Mus musculus Adgrl4 – Adhesion G protein-coupled receptor L4 [Q923X1]

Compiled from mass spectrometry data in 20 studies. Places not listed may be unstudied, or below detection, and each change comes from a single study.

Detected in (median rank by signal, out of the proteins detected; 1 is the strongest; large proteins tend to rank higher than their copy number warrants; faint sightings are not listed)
blood plasma [#950 of 1700 (2 studies, 680 to 1200)]
liver endothelial cells [#1600 of 4100 (1 study)]
liver sinusoidal endothelial cells [#2200 of 6500 (1 study)]
Hoxb8-FL cells [#1500 of 2600 (1 study)]
hematopoietic progenitor cells [#2900 of 6600 (1 study)]
Hoxb8 progenitor cells [#2500 of 4800 (1 study)]
bEnd.3 cells [#3400 of 5300 (2 studies, 3300 to 3500)]
glomerulus [#4500 of 7400 (2 studies, 4200 to 4800)]
lung [#5000 of 8500 (2 studies)]
subcutaneous adipose tissue [#5600 of 8700 (1 study)]
visceral adipose tissue [#5700 of 8700 (1 study)]
blood progenitor cells [#5800 of 8300 (1 study)]
kidney [#7300 of 11000 (1 study)]

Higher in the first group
isolated glomeruli of mice; anti-THSD7A IgG vs control IgG, in wild-type mice: 1.6x (n=7)

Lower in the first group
membrane fraction of bone marrow cells from INR leukemic mice co-cultured with bone marrow endothelial cells; Compound 27 Elovl1 inhibitor (7 days) vs vehicle: quantified only in 7 d vehicle (n=3)
cultured dorsal root ganglion explants of adult wild-type mice; oxaliplatin (50 uM, 48 h) vs vehicle: quantified only in Vehicle (n=4)
cultured dorsal root ganglion explants of adult wild-type mice; oxaliplatin (25 uM, 48 h) vs vehicle: quantified only in Vehicle (n=4)
heart tissue of mice; heterozygous Chchd10 mutant knock-in vs wild type: 1.3x (n=4)
neutrophils differentiated from mouse Hoxb8 cells for 4 days vs mouse Hoxb8 cell-derived progenitors, before differentiation; day 4 neutrophils vs day 0 progenitors, control cells: quantified only in d0 control (n=3)
livers of adult female mice after 24 h fasting; hepatocyte Tsc1 knockout with RagA GTP vs wild type: 1.7x (n=4)